== Galactooligosaccharide diet versus control diet: polar metabolites in mouse colonic contents (HILIC) ==

C57BL/6 mice received a standard diet with or without 10% galactooligosaccharide (GOS) for three weeks before their colonic contents were profiled by HILIC LC-MS in negative mode. GOS is a non-digestible prebiotic fermented by colonic bacteria.

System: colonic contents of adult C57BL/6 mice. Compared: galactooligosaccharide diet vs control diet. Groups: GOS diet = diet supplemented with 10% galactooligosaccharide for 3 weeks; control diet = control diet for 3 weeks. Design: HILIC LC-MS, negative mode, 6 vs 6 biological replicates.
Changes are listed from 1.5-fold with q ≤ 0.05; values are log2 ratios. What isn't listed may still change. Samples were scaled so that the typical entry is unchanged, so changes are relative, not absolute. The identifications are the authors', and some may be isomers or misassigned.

Of 73 compounds tested, none was higher and 1 lower in “GOS diet” than in “control diet”.

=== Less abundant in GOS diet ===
* Suberic acid; -3.0, q=0.0003

Suberic acid is an eight-carbon dicarboxylic acid formed by omega-oxidation of fatty acids.